## Homo sapiens ADP-ribosylation factor-like protein 6 (ARL6)

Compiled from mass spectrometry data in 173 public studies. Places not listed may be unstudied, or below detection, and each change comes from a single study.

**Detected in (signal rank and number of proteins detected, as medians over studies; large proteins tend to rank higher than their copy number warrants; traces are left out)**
bronchoalveolar lavage fluid — no. 800 of 4600 (1 study)
NB1 cells — no. 1200 of 8300 (2 studies)
SK-N-BE(2) cells — no. 1700 of 7600 (1 study)
articular chondrocytes — no. 1700 of 7200 (1 study)
cultured adipocytes — no. 1600 of 6000 (1 study)
nasal epithelium ALI culture — no. 1600 of 4300 (1 study)
nasal epithelium ALI culture (Homo sapiens with Severe acute respiratory syndrome coronavirus 2) — no. 1700 of 4300 (1 study)
iPSC-derived macrophages — no. 2500 of 9100 (1 study)
white matter — no. 2500 of 6900 (1 study)
HEK293T cells (Homo sapiens with Severe acute respiratory syndrome coronavirus 2) — no. 2200 of 5200 (1 study)
BE(2)-C cells — no. 2800 of 7400 (1 study)
iPSC-derived dopaminergic neurons — no. 3100 of 8800 (1 study)
double-positive cells — no. 2600 of 5800 (1 study)
neurons — no. 2600 of 5800 (1 study)
COR-L24 cells — no. 3200 of 8500 (1 study)
germinal vesicle oocytes — no. 2800 of 6000 (1 study)
NCI-H660 cells — no. 3500 of 9500 (1 study)
MEL202 R625G-DEG cells — no. 3300 of 7900 (1 study)
temporal cortex — no. 2700 of 5300 (1 study)
PSN1 cells — no. 3600 of 8900 (1 study)
KCNR cells — no. 3600 of 8700 (1 study)
Ramos cells — no. 3200 of 6600 (1 study)
dentate gyrus — no. 2800 of 4900 (1 study)
glioblastoma cells — no. 3400 of 7200 (1 study)
brain organoids (Homo sapiens with Oropouche virus) — no. 2900 of 5200 (1 study)
HEK293 Flp-In cells — no. 3800 of 8400 (1 study)
Flp-In T-REx 293 cells — no. 3900 of 8300 (1 study)
cerebral cortex — no. 3200 of 5600 (3 studies, 3000 to 4600)
PC-3 cells — no. 4100 of 9000 (1 study)
prostate cancer cells — no. 4300 of 9600 (1 study)
induced neurons — no. 3800 of 7600 (3 studies, 1600 to 5600)
iPSC-derived cortical neurons — no. 3000 of 4600 (1 study)
A431 cells — no. 4000 of 7900 (1 study)
renal proximal tubular epithelial cells — no. 3600 of 6400 (1 study)
LM2 cells — no. 3900 of 7400 (1 study)
HEK293T cells — no. 3900 of 7100 (18 studies, middle half 2700 to 4400)
HEK293 cells — no. 4100 of 7900 (12 studies, middle half 3700 to 4800)
iPSC-derived neurons — no. 4000 of 7500 (2 studies, 3800 to 4200)
22Rv1 cells — no. 4000 of 7300 (1 study)
SK-N-BE(2)-C cells — no. 3200 of 4700 (1 study)
SH-SY5Y cells — no. 4000 of 7500 (9 studies, middle half 3600 to 4500)
MCF7 cells — no. 4300 of 8400 (2 studies, 3000 to 5600)
Hs 578T cells — no. 3500 of 5500 (1 study)
BLM cells — no. 4100 of 7700 (1 study)
neural progenitor cells — no. 3600 of 5700 (1 study)
renal proximal tubular epithelial cells (Homo sapiens with BK polyomavirus) — no. 3800 of 6400 (1 study)
iPSC-derived midbrain dopaminergic neurons — no. 4000 of 6800 (2 studies, 3500 to 4400)
pancreatic cancer cells — no. 3800 of 6300 (1 study)
LNCaP cells — no. 4000 of 6700 (3 studies, 2500 to 4500)
A375 cells — no. 4300 of 8000 (5 studies, 4000 to 5500)
sperm — no. 4000 of 6800 (2 studies, 3400 to 4600)
A673 cells — no. 3900 of 6300 (1 study)
kidney tubulointerstitium — no. 4100 of 6800 (1 study)
Jurkat cells — no. 4300 of 7500 (7 studies, 2300 to 5300)
RKO cells — no. 4200 of 7000 (1 study)
HaCaT cells (Homo sapiens with Human alphaherpesvirus 1) — no. 3800 of 5800 (1 study)
melanoma cells — no. 4300 of 7400 (1 study)
brain — no. 4000 of 6300 (1 study)
iPSC-derived neuronal cells — no. 4400 of 7600 (1 study)
telencephalic organoids — no. 3900 of 5900 (1 study)
hippocampal graft (Homo sapiens with Mus musculus) — no. 4500 of 7600 (1 study)
GP2d cells — no. 4200 of 6700 (1 study)
T47D cells — no. 3800 of 5600 (1 study)
LNCaP AI cells — no. 4200 of 6700 (1 study)
T-ALL cells — no. 4500 of 7500 (1 study)
glioma stem cells — no. 4400 of 7000 (1 study)
cervical squamous cell carcinoma cells — no. 4200 of 6300 (1 study)
SNU-C5 cells (Homo sapiens with Escherichia coli) — no. 5000 of 9100 (1 study)
1321N1 cells — no. 5500 of 11000 (1 study)
prefrontal cortex — no. 4900 of 8500 (1 study)
SK-MEL-2 cells — no. 4800 of 8000 (1 study)
HAP1 cells — no. 4700 of 7700 (4 studies, 3500 to 5800)
PANC-1 cells — no. 4900 of 8400 (3 studies, 3800 to 5000)
KYSE-270 cells — no. 4900 of 8300 (1 study)
WM239A cells — no. 4600 of 7200 (1 study)
MDA-MB-231 cells — no. 4400 of 6600 (2 studies, 3700 to 5200)
NCI-H1975 cells — no. 4900 of 7900 (1 study)
HaCaT cells — no. 4800 of 7700 (2 studies, 3700 to 5900)
SNU-C5 cells — no. 4900 of 8000 (1 study)
GAMG cells — no. 4500 of 6600 (1 study)
adrenal gland — no. 4600 of 6900 (2 studies, 4000 to 5200)
U2OS cells — no. 4600 of 6700 (5 studies, 2100 to 6400)
cancer cell lines — no. 4800 of 7300 (1 study)
T24 cells — no. 5000 of 7700 (2 studies, 3700 to 6200)
lentoid bodies — no. 5300 of 8700 (1 study)
HCT116 cells — no. 5000 of 7800 (2 studies, 4000 to 6000)
prostate cancer organoids — no. 4800 of 7100 (1 study)
A549 cells — no. 5100 of 8000 (6 studies, 4000 to 5800)
lung — no. 5600 of 9800 (2 studies, 5300 to 5900)
dermal fibroblasts — no. 4800 of 7100 (2 studies, 3800 to 5800)
MDA-MB-468 cells — no. 4700 of 6700 (1 study)
SK-MEL-147 cells — no. 5100 of 8000 (1 study)
LPS141 cells — no. 5200 of 8200 (1 study)
iPSC-derived neural cells — no. 5200 of 8300 (1 study)
Flp-In 293 cells — no. 5100 of 7700 (1 study)
A549 cells (Homo sapiens with Influenza A virus) — no. 5400 of 8800 (2 studies, 5200 to 5700)
medulloblastoma — no. 5300 of 8200 (1 study)
induced pluripotent stem cells — no. 5500 of 8800 (2 studies, 4400 to 6700)
SK-MEL-28 cells — no. 6100 of 11000 (1 study)
TT cells — no. 5300 of 8100 (1 study)
medulloblastoma tumor — no. 5400 of 8300 (1 study)
HT-29 cells — no. 5700 of 9400 (2 studies, 4700 to 6800)
lymphoma cell lines — no. 5700 of 9100 (1 study)
MM.1S cells — no. 5500 of 8300 (1 study)
T-REx-293 cells — no. 5800 of 8900 (1 study)
kidney tubular epithelial cells — no. 5900 of 9200 (1 study)
DLD-1 cells — no. 6100 of 9300 (2 studies, 6100 to 6200)
embryoid bodies — no. 6500 of 9500 (1 study)
iPSC-derived cardiomyocytes — no. 7300 of 11000 (1 study)
LS180 cells — no. 7300 of 11000 (1 study)

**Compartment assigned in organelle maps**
cytosol — HEK293 cells, SGBS adipocytes, SGBS preadipocytes
cytosol, including cytoskeleton — MCF7 cells
endoplasmic reticulum (UniProt gives cell projection and cilium membrane) — iNeurons

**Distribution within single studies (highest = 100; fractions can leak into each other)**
autonomic ganglia cancer cell lines 100, pleura cancer cell lines 62, skin cancer cell lines 45, central nervous system cancer cell lines 42, down to upper aerodigestive tract cancer cell lines 20
HCC1569 cells 100, BT-549 cells 83, HCC1954 cells 67, SK-BR-3 cells 62, down to HCC1937 cells 40
T47D cells 100, MDA-MB-157 cells 66, HCC1143 cells 66, BT-20 cells 64, down to MCF7 cells 48
Jurkat cells 100, A3 cells 95, MN-60 cells 68, CCRF-CEM cells 68, down to COG-LL-394h cells 10
COR-L24 cells 100, KYSE-270 cells 27, TT cells 22, SU.86.86 cells 11
HEK293T cells 100, U2OS cells 46, RPE1 cells 32, HCT116 cells 23
A431 cells 100, BLM cells 86, Jurkat cells 69, SK-MEL-2 cells 63, down to MCF7 cells 26
U2OS cells 100, LNCaP cells 61, HEK293 cells 58, Jurkat cells 46, down to HepG2 cells 3

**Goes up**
extracellular vesicles isolated from human amniotic fluid; term vs second trimester gestation: 2.7-fold (n=6)
10-week cortical organoids differentiated from human induced pluripotent stem cells vs human induced pluripotent stem cells (UCLiOO017-A-1 line); cortical organoids (IDMA medium) vs undifferentiated iPSCs: quantified only in IDMA organoid (n=3)
10-week cortical organoids differentiated from human induced pluripotent stem cells vs human induced pluripotent stem cells (UCLiOO017-A-1 line); cortical organoids (BrainPhys medium) vs undifferentiated iPSCs: quantified only in BrainPhys organoid (n=3)
human neural stem cells differentiated in culture for 14 days vs human neural stem cells in culture; 14 days of differentiation (PBS) vs undifferentiated: quantified only in PBS (n=3)
patient-derived GNS166 glioma stem cells; 5 µM DDI199 (48 h) vs untreated: 7.5-fold (n=3)
patient-derived GNS166 glioma stem cells cultured as adherent neural stem cell cultures; 5 µM FRB44 vs untreated: 2-fold (n=4)
patient-derived GNS166 glioma stem cells cultured as adherent neural stem cell cultures; 5 µM FRB56 vs untreated: 2.5-fold (n=4)
proliferative early-passage human IMR90 lung fibroblasts; hydrogen peroxide (2 h, lysed 24 h later) vs untreated: 1.5-fold (n=3)
H9 human embryonic stem cells differentiating into induced neurons by NGN2 induction; day 4 vs day 0 of neuronal differentiation: 1.4-fold (n=2)
H9 human embryonic stem cells differentiating into induced neurons by NGN2 induction; day 6 vs day 0 of neuronal differentiation: 1.8-fold (n=2)
H9 human embryonic stem cells differentiating into induced neurons by NGN2 induction; day 8 vs day 0 of neuronal differentiation: 2.6-fold (n=2)
H9 human embryonic stem cells differentiating into induced neurons by NGN2 induction; day 10 vs day 0 of neuronal differentiation: 3-fold (n=2)
H9 human embryonic stem cells differentiating into induced neurons by NGN2 induction; day 12 vs day 0 of neuronal differentiation: 2.8-fold (n=2)
human iPSC-derived cells carrying doxycycline-inducible NGN2, cultured feeder-free; day 7 of neuronal induction vs undifferentiated iPSCs: 5.4-fold (n=3)
human iPSC-derived cells carrying doxycycline-inducible NGN2, cultured feeder-free; day 14 of neuronal induction vs undifferentiated iPSCs: 5.8-fold (n=3)
human iPSC-derived macrophages (KOLF2 line) differentiated in culture; LPS (24 h) vs unstimulated: 2.4-fold (n=3)
human KOLF2.1J iPSCs differentiated into neurons in culture; day 10 of neuronal differentiation vs undifferentiated iPSCs: 1.8-fold (n=5)
human KOLF2.1J iPSCs differentiated into neurons in culture; day 14 of neuronal differentiation vs undifferentiated iPSCs: 2.2-fold (n=5)
human KOLF2.1J iPSCs differentiated into neurons in culture; day 21 of neuronal differentiation vs undifferentiated iPSCs: 2.2-fold (n=5)
human KOLF2.1J iPSCs differentiated into neurons in culture; day 28 of neuronal differentiation vs undifferentiated iPSCs: 2.2-fold (n=5)
human Ff-I01 iPSCs differentiated into hepatocyte-like cells in 2D culture; day 4 of differentiation vs day 0 iPSCs: 2.5-fold (n=2)
human LNCaP prostate cancer cells vs human RWPE-1 benign prostate epithelial cells; LNCaP prostate cancer cells vs benign RWPE-1 cells, both in MEM: 1.5-fold (n=3)
human ReNcell neural stem cells differentiated into neurons; day 8 vs day 0 of neuronal induction, 3D culture: 1.4-fold (n=2)
human ReNcell neural stem cells differentiated into neurons; day 18 vs day 0 of neuronal induction, 3D culture: 1.4-fold (n=2)
human RPE1 cells arrested in G1 with palbociclib; palbociclib alone (enlarged) vs palbociclib plus Torin1 for 6 days: 1.8-fold (n=3)
human SH-SY5Y neuroblastoma cells; retinoic acid (7 days) vs vehicle: quantified only in RA 7 d (n=3)
human SH-SY5Y neuroblastoma cells; heterozygous USP7 knockout vs wild type, differentiated: 2.8-fold (n=3)
human SH-SY5Y neuroblastoma cells; retinoic acid then retinoic acid plus TPA in 10% FBS for 6 days vs undifferentiated: 1.7-fold (n=3)
human SH-SY5Y neuroblastoma cells; retinoic acid then retinoic acid plus TPA in 3% FBS for 6 days vs undifferentiated: 2-fold (n=3)
human naive pluripotent stem cells differentiated in 2D culture toward trophectoderm; 2% DMSO vs N2B27 medium without DMSO: 1.5-fold
human U937 promonocytic cells; DON plus prostratin vs untreated: 1.5-fold (n=3)

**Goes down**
human A549 lung adenocarcinoma cells; dexamethasone (1 µM, 48 h) vs untreated: 1.5-fold (n=4)
brain organoids derived from human induced pluripotent stem cells; prototypic OROV BeAn infection vs mock: 1.7-fold (n=3)
embryoid bodies differentiated from human hi12 iPSCs vs human hi12 induced pluripotent stem cells; embryoid bodies vs iPSCs: 1.4-fold (n=3)
human HEK293T cells; chronic heat stress 39 °C for 1 day vs 37 °C, wild type: 1.6-fold (n=3)
human Huh7 cells; 10 µM DUBTAC A1 (48 h) vs DMSO: 2.1-fold (n=3)
human induced pluripotent stem cells 201B7 vs human dermal fibroblasts HDF1388 in culture; iPSC 201B7 vs parental dermal fibroblasts: 2.1-fold (n=3)
human Ff-I01 iPSCs differentiated into hepatocyte-like cells in 2D culture; day 17 of differentiation vs day 0 iPSCs: 2.9-fold (n=2)
human Ff-I01 iPSCs differentiated into hepatocyte-like cells in 2D culture; day 21 of differentiation vs day 0 iPSCs: 2.6-fold (n=3)
human MCF-7 breast cancer cells FACS-sorted from 3D spheroids; co-culture with neural progenitor cells vs spheroids alone: 1.4-fold (n=4)
human ReNcell neural stem cells differentiated into neurons; day 8 vs day 0 of neuronal induction, 2D culture: 1.5-fold (n=2)
in vitro differentiated human SGBS adipocytes; 10 µM TBBPA vs DMSO (8 days): 2-fold (n=4)
in vitro differentiated human SGBS adipocytes; 10 µM TCBPA vs DMSO (8 days): 1.8-fold (n=4)
human SUM159 breast cancer cells; MZ1-resistant vs parental: quantified only in parental (n=4)
human SW1222 colorectal cancer cells; acidic pH 6.4 vs pH 7.4, both in hypoxia: 1.7-fold (n=3)

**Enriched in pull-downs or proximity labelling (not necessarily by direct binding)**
streptavidin pull-downs of surface proximity-biotinylated proteins from human BLM melanoma cells; anti-PD-L1 proximity biotinylation pull-down vs IgG1 isotype control: 3.1-fold (n=3)

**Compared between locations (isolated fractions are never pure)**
Homo sapiens CD4+ T cells; nucleus vs cytosol, resting cells: 3.4-fold lower (n=3)
Homo sapiens; hSYN1::dTomato+ neurons vs SOX2::EGFP+ progenitors at day 60: 1.6-fold higher (n=3)
Homo sapiens; hSYN1::dTomato+ neurons vs SOX2::EGFP+ progenitors at day 90: 1.5-fold higher (n=3)
Homo sapiens trophectoderm stem cells; extracellular vesicles vs whole cell lysate: quantified only in EVs (n=6)

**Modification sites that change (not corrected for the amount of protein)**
S44 phosphorylation (Q9H0F7): human DLD-1 cells; 10% serum (10 min) vs untreated: 2.2-fold lower (n=4)
S44 phosphorylation (Q9H0F7): human ML-1 cells; 10% serum (10 min) vs untreated: 1.8-fold lower (n=4)